**CLCC1, Chloride channel CLIC-like protein 1 in Gallus gallus**

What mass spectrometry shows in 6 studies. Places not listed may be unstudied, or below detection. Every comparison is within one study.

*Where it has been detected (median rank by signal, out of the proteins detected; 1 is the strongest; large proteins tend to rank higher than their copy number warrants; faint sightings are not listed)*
• midbrain [no. 1800 of 5800 (1 study)]
• chondrogenic micromass culture [no. 2300 of 5900 (1 study)]
• bursa of Fabricius (Gallus gallus with Reticuloendotheliosis virus) [no. 2500 of 5600 (1 study)]
• DT40 cells [no. 3700 of 6100 (1 study)]
• brain [no. 4000 of 6300 (1 study)]

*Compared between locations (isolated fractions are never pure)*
• migrasomes (collagen) vs cell body, in Gallus gallus embryo cells: 3.6x higher (n=3)